Title: PC 41:4

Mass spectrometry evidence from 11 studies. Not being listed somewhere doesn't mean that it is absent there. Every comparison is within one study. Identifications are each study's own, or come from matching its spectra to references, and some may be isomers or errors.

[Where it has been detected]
blood plasma (Homo sapiens)	4 studies
blood serum (Homo sapiens)	2 studies
skeletal muscle (Danio rerio)	1 study
22Rv1 cells (Homo sapiens)	1 study
MIA PaCa-2 cells (Homo sapiens)	1 study
dorsal root ganglion (Mus musculus)	1 study
sciatic nerve (Mus musculus)	1 study
blood plasma (Mus musculus)	1 study
blood plasma (Rattus norvegicus)	1 study
supraspinatus muscle (Rattus norvegicus)	1 study

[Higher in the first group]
6 months vs baseline on the Ornish diet — plasma of obese postmenopausal breast cancer survivors on the Ornish diet weight-loss program — 1.7-fold (n=10)